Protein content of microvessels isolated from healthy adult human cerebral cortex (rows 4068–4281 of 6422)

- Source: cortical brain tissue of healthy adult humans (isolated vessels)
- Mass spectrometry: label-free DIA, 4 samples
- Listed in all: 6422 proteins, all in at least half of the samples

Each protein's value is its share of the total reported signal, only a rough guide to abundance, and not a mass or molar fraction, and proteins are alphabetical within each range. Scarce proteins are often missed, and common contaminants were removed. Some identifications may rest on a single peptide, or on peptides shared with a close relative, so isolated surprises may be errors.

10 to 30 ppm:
A2ML1 (Alpha-2-macroglobulin-like protein 1) [A8K2U0]; ADAM11 (Disintegrin and metalloproteinase domain-containing protein 11) [O75078]; ADCY9 (Adenylate cyclase type 9) [O60503]; AGA (N(4)-(beta-N-acetylglucosaminyl)-L-asparaginase) [P20933]; AGPAT5 (1-acyl-sn-glycerol-3-phosphate acyltransferase epsilon) [Q9NUQ2]; AHCTF1 (Protein ELYS) [Q8WYP5]; ALG12 (Dol-P-Man:Man(7)GlcNAc(2)-PP-Dol alpha-1,6-mannosyltransferase) [Q9BV10]; AMBP (Protein AMBP) [P02760]; ANKRD17 (Ankyrin repeat domain-containing protein 17) [O75179]; ANKRD44 (Serine/threonine-protein phosphatase 6 regulatory ankyrin repeat subunit B) [Q8N8A2]; ANKRD46 (Ankyrin repeat domain-containing protein 46) [Q86W74]; ARHGEF12 (Rho guanine nucleotide exchange factor 12) [Q9NZN5]; ATAD3B (ATPase family AAA domain-containing protein 3B) [Q5T9A4]; BABAM2 (BRISC and BRCA1-A complex member 2) [Q9NXR7]; BMPR2 (Bone morphogenetic protein receptor type-2) [Q13873]; C1GALT1 (Glycoprotein-N-acetylgalactosamine 3-beta-galactosyltransferase 1) [Q9NS00]; C6orf120 (UPF0669 protein C6orf120) [Q7Z4R8]; CACNB4 (Voltage-dependent L-type calcium channel subunit beta-4) [O00305]; CC2D1A (Coiled-coil and C2 domain-containing protein 1A) [Q6P1N0]; CDC16 (Cell division cycle protein 16 homolog) [Q13042].
CDC27 (Cell division cycle protein 27 homolog) [P30260]; CDK9 (Cyclin-dependent kinase 9) [P50750]; CEACAM1 (Cell adhesion molecule CEACAM1) [P13688]; CETN2 (Centrin-2) [P41208]; CHMP1B (Charged multivesicular body protein 1b) [Q7LBR1]; CHPT1 (Cholinephosphotransferase 1) [Q8WUD6]; COG5 (Conserved oligomeric Golgi complex subunit 5) [Q9UP83]; COMMD5 (COMM domain-containing protein 5) [Q9GZQ3]; COQ10B (Coenzyme Q-binding protein COQ10 homolog B, mitochondrial) [Q9H8M1]; DCPS (m7GpppX diphosphatase) [Q96C86]; DDX60 (Probable ATP-dependent RNA helicase DDX60) [Q8IY21]; DENND2B (DENN domain-containing protein 2B) [P78524]; DIP2A (Disco-interacting protein 2 homolog A) [Q14689]; DIPK2A (Divergent protein kinase domain 2A) [Q8NDZ4]; DIRAS1 (GTP-binding protein Di-Ras1) [O95057]; DMAP1 (DNA methyltransferase 1-associated protein 1) [Q9NPF5]; DUSP3 (Dual specificity protein phosphatase 3) [P51452]; ECSIT (Evolutionarily conserved signaling intermediate in Toll pathway, mitochondrial) [Q9BQ95]; EIF4G3 (Eukaryotic translation initiation factor 4 gamma 3) [O43432]; ELP3 (Elongator complex protein 3) [Q9H9T3].
ERI3 (ERI1 exoribonuclease 3) [O43414]; EVL (Ena/VASP-like protein) [Q9UI08]; FAIM2 (Protein lifeguard 2) [Q9BWQ8]; FAM114A2 (Protein FAM114A2) [Q9NRY5]; FAM120C (Constitutive coactivator of PPAR-gamma-like protein 2) [Q9NX05]; FAM210A (Protein FAM210A) [Q96ND0]; FAM3A (Protein FAM3A) [P98173]; FAR1 (Fatty acyl-CoA reductase 1) [Q8WVX9]; FBXO3 (F-box only protein 3) [Q9UK99]; FCGR2B (Low affinity immunoglobulin gamma Fc region receptor II-b) [P31994]; FDFT1 (Squalene synthase) [P37268]; FRYL (Protein furry homolog-like) [O94915]; GALNT15 (Polypeptide N-acetylgalactosaminyltransferase 15) [Q8N3T1]; GALNT16 (Polypeptide N-acetylgalactosaminyltransferase 16) [Q8N428]; GLDN (Gliomedin) [Q6ZMI3]; GOLGA3 (Golgin subfamily A member 3) [Q08378]; GPC6 (Glypican-6) [Q9Y625]; GRK2 (Beta-adrenergic receptor kinase 1) [P25098]; GTF2B (Transcription initiation factor IIB) [Q00403]; GTPBP1 (GTP-binding protein 1) [O00178].
HABP4 (Intracellular hyaluronan-binding protein 4) [Q5JVS0]; HDAC1 (Histone deacetylase 1) [Q13547]; HECTD1 (E3 ubiquitin-protein ligase HECTD1) [Q9ULT8]; HSPB6 (Heat shock protein beta-6) [O14558]; ICAM3 (Intercellular adhesion molecule 3) [P32942]; IDUA (Alpha-L-iduronidase) [P35475]; IFIT2 (Interferon-induced protein with tetratricopeptide repeats 2) [P09913]; IL3RA (Interleukin-3 receptor subunit alpha) [P26951]; INTS10 (Integrator complex subunit 10) [Q9NVR2]; INTS9 (Integrator complex subunit 9) [Q9NV88]; IPO9 (Importin-9) [Q96P70]; IQSEC2 (IQ motif and SEC7 domain-containing protein 2) [Q5JU85]; ISOC2 (Isochorismatase domain-containing protein 2) [Q96AB3]; ITM2C (Integral membrane protein 2C) [Q9NQX7]; ITPR2 (Inositol 1,4,5-trisphosphate-gated calcium channel ITPR2) [Q14571]; ITSN2 (Intersectin-2) [Q9NZM3]; KCNA2 (Potassium voltage-gated channel subfamily A member 2) [P16389]; KCNC1 (Voltage-gated potassium channel KCNC1) [P48547]; KCTD16 (BTB/POZ domain-containing protein KCTD16) [Q68DU8]; KIF13B (Kinesin-like protein KIF13B) [Q9NQT8].
LAIR2 (Leukocyte-associated immunoglobulin-like receptor 2) [Q6ISS4]; LGALSL (Galectin-related protein) [Q3ZCW2]; LRRC4B (Leucine-rich repeat-containing protein 4B) [Q9NT99]; MAN2B2 (Epididymis-specific alpha-mannosidase) [Q9Y2E5]; MAN2C1 (Alpha-mannosidase 2C1) [Q9NTJ4]; MCEE (Methylmalonyl-CoA epimerase, mitochondrial) [Q96PE7]; MFSD1 (Lysosomal dipeptide transporter MFSD1) [Q9H3U5]; MFSD4A (Major facilitator superfamily domain-containing protein 4A) [Q8N468]; MIA2 (Melanoma inhibitory activity protein 2) [Q96PC5]; MRPL10 (Large ribosomal subunit protein uL10m) [Q7Z7H8]; MRPL47 (Large ribosomal subunit protein uL29m) [Q9HD33]; MRPL50 (Large ribosomal subunit protein mL50) [Q8N5N7]; MRPL58 (Large ribosomal subunit protein mL62) [Q14197]; MRPS14 (Small ribosomal subunit protein uS14m) [O60783]; MRPS24 (Small ribosomal subunit protein uS3m) [Q96EL2]; MSRB2 (Methionine-R-sulfoxide reductase B2, mitochondrial) [Q9Y3D2]; MVB12B (Multivesicular body subunit 12B) [Q9H7P6]; NAA15 (N-alpha-acetyltransferase 15, NatA auxiliary subunit) [Q9BXJ9]; NCS1 (Neuronal calcium sensor 1) [P62166]; NFIA (Nuclear factor 1 A-type) [Q12857].
NFIB (Nuclear factor 1 B-type) [O00712]; NRP2 (Neuropilin-2) [O60462]; NTRK3 (NT-3 growth factor receptor) [Q16288]; NUBP2 (Cytosolic Fe-S cluster assembly factor NUBP2) [Q9Y5Y2]; NUDCD1 (NudC domain-containing protein 1) [Q96RS6]; OGFOD3 (2-oxoglutarate and iron-dependent oxygenase domain-containing protein 3) [Q6PK18]; OGT (UDP-N-acetylglucosamine--peptide N-acetylglucosaminyltransferase 110 kDa subunit) [O15294]; P4HA2 (Prolyl 4-hydroxylase subunit alpha-2) [O15460]; PACC1 (Proton-activated chloride channel) [Q9H813]; PANK4 (4'-phosphopantetheine phosphatase) [Q9NVE7]; PCBP3 (Poly(rC)-binding protein 3) [P57721]; PCNA (Proliferating cell nuclear antigen) [P12004]; PEAR1 (Platelet endothelial aggregation receptor 1) [Q5VY43]; PF4 (Platelet factor 4) [P02776]; PGGT1B (Geranylgeranyl transferase type-1 subunit beta) [P53609]; PGS1 (CDP-diacylglycerol--glycerol-3-phosphate 3-phosphatidyltransferase, mitochondrial) [Q32NB8]; PLBD1 (Phospholipase B-like 1) [Q6P4A8]; PLCB3 (1-phosphatidylinositol 4,5-bisphosphate phosphodiesterase beta-3) [Q01970]; PLEKHA3 (Pleckstrin homology domain-containing family A member 3) [Q9HB20]; PLG (Plasminogen) [P00747].
PLTP (Phospholipid transfer protein) [P55058]; PNMA8A (Paraneoplastic antigen-like protein 8A) [Q86V59]; POGZ (Pogo transposable element with ZNF domain) [Q7Z3K3]; POLDIP2 (Polymerase delta-interacting protein 2) [Q9Y2S7]; PPHLN1 (Periphilin-1) [Q8NEY8]; PTPN9 (Tyrosine-protein phosphatase non-receptor type 9) [P43378]; PTPRE (Receptor-type tyrosine-protein phosphatase epsilon) [P23469]; RAB43 (Ras-related protein Rab-43) [Q86YS6]; RABIF (Guanine nucleotide exchange factor MSS4) [P47224]; RAC3 (Ras-related C3 botulinum toxin substrate 3) [P60763]; RALBP1 (RalA-binding protein 1) [Q15311]; RAP1GAP2 (Rap1 GTPase-activating protein 2) [Q684P5]; REPS1 (RalBP1-associated Eps domain-containing protein 1) [Q96D71]; RGS7BP (Regulator of G-protein signaling 7-binding protein) [Q6MZT1]; RIGI (Antiviral innate immune response receptor RIG-I) [O95786]; RNF121 (E3 ubiquitin ligase RNF121) [Q9H920]; RPAP3 (RNA polymerase II-associated protein 3) [Q9H6T3]; RPS6KA2 (Ribosomal protein S6 kinase alpha-2) [Q15349]; RUFY1 (RUN and FYVE domain-containing protein 1) [Q96T51]; SCRN2 (Secernin-2) [Q96FV2].
SELENOH (Selenoprotein H) [Q8IZQ5]; SHOC2 (Leucine-rich repeat protein SHOC-2) [Q9UQ13]; SLC22A23 (Solute carrier family 22 member 23) [A1A5C7]; SLC25A15 (Mitochondrial ornithine transporter 1) [Q9Y619]; SLC32A1 (Vesicular inhibitory amino acid transporter) [Q9H598]; SPG7 (Mitochondrial inner membrane m-AAA protease component paraplegin) [Q9UQ90]; SPOCK1 (Testican-1) [Q08629]; SRGAP3 (SLIT-ROBO Rho GTPase-activating protein 3) [O43295]; STEAP4 (Metalloreductase STEAP4) [Q687X5]; SULT1A3/SULT1A4 (Sulfotransferase 1A3) [P0DMM9]; TACC1 (Transforming acidic coiled-coil-containing protein 1) [O75410]; TAOK1 (Serine/threonine-protein kinase TAO1) [Q7L7X3]; TGFBRAP1 (Transforming growth factor-beta receptor-associated protein 1) [Q8WUH2]; TLE4 (Transducin-like enhancer protein 4) [Q04727]; TMC6 (Transmembrane channel-like protein 6) [Q7Z403]; TMEM163 (Transmembrane protein 163) [Q8TC26]; TMEM63B (Mechanosensitive cation channel TMEM63B) [Q5T3F8]; TMEM94 (Transmembrane protein 94) [Q12767]; TNPO3 (Transportin-3) [Q9Y5L0]; TPD52 (Tumor protein D52) [P55327].
TRAPPC10 (Trafficking protein particle complex subunit 10) [P48553]; TRIM32 (E3 ubiquitin-protein ligase TRIM32) [Q13049]; TRIM56 (E3 ubiquitin-protein ligase TRIM56) [Q9BRZ2]; TTLL12 (Tubulin--tyrosine ligase-like protein 12) [Q14166]; TUBGCP3 (Gamma-tubulin complex component 3) [Q96CW5]; TXNDC9 (Thioredoxin domain-containing protein 9) [O14530]; UBA3 (NEDD8-activating enzyme E1 catalytic subunit) [Q8TBC4]; UBXN1 (UBX domain-containing protein 1) [Q04323]; UNC5B (Netrin receptor UNC5B) [Q8IZJ1]; USP10 (Ubiquitin carboxyl-terminal hydrolase 10) [Q14694]; USP15 (Ubiquitin carboxyl-terminal hydrolase 15) [Q9Y4E8]; UTP18 (U3 small nucleolar RNA-associated protein 18 homolog) [Q9Y5J1]; VAMP1 (Vesicle-associated membrane protein 1) [P23763]; VIRMA (Protein virilizer homolog) [Q69YN4]; WDR13 (WD repeat-containing protein 13) [Q9H1Z4]; WDR81 (WD repeat-containing protein 81) [Q562E7]; XRCC1 (DNA repair protein XRCC1) [P18887]; ZCCHC8 (Zinc finger CCHC domain-containing protein 8) [Q6NZY4].

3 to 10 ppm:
ADPRS (ADP-ribosylhydrolase ARH3) [Q9NX46]; AP4E1 (AP-4 complex subunit epsilon-1) [Q9UPM8]; ATXN2L (Ataxin-2-like protein) [Q8WWM7]; BAK1 (Bcl-2 homologous antagonist/killer) [Q16611]; CA14 (Carbonic anhydrase 14) [Q9ULX7]; CAMK2G (Calcium/calmodulin-dependent protein kinase type II subunit gamma) [Q13555]; CD68 (Macrosialin) [P34810]; CMTM3 (CKLF-like MARVEL transmembrane domain-containing protein 3) [Q96MX0]; CXADR (Coxsackievirus and adenovirus receptor) [P78310]; DCLK2 (Serine/threonine-protein kinase DCLK2) [Q8N568]; EHBP1L1 (EH domain-binding protein 1-like protein 1) [Q8N3D4]; EPHA2 (Ephrin type-A receptor 2) [P29317]; GBP4 (Guanylate-binding protein 4) [Q96PP9]; GDAP1L1 (Ganglioside-induced differentiation-associated protein 1-like 1) [Q96MZ0]; GPX3 (Glutathione peroxidase 3) [P22352]; HIPK2 (Homeodomain-interacting protein kinase 2) [Q9H2X6]; NFYB (Nuclear transcription factor Y subunit beta) [P25208]; NLGN2 (Neuroligin-2) [Q8NFZ4]; PAPSS2 (Bifunctional 3'-phosphoadenosine 5'-phosphosulfate synthase 2) [O95340]; PCDH9 (Protocadherin-9) [Q9HC56]; PDCL (Phosducin-like protein) [Q13371]; PPTC7 (Protein phosphatase PTC7 homolog) [Q8NI37]; RAP2C (Ras-related protein Rap-2c) [Q9Y3L5]; RGCC (Regulator of cell cycle RGCC) [Q9H4X1]; RSF1 (Remodeling and spacing factor 1) [Q96T23]; SAR1B (Small COPII coat GTPase SAR1B) [Q9Y6B6]; SCN2A (Sodium channel protein type 2 subunit alpha) [Q99250]; SELENOS (Selenoprotein S) [Q9BQE4]; SLC67A1 (Solute carrier family 67 member A1) [Q96BI1]; SLC9A6 (Sodium/hydrogen exchanger 6) [Q92581].
SPECC1 (Cytospin-B) [Q5M775]; TARS2 (Threonine--tRNA ligase, mitochondrial) [Q9BW92]; TCEAL3 (Transcription elongation factor A protein-like 3) [Q969E4]; THNSL1 (Threonine synthase-like 1) [Q8IYQ7]; TRIM47 (E3 ubiquitin-protein ligase TRIM47) [Q96LD4]; ZDHHC20 (Palmitoyltransferase ZDHHC20) [Q5W0Z9].